== cis,cis-Muconic acid ==

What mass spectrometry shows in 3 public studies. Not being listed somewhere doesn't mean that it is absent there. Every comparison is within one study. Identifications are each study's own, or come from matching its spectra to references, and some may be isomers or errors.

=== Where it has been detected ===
- saliva (Homo sapiens)  1 study
- urine (Homo sapiens)  1 study
- cerebral cortex (Rattus norvegicus)  1 study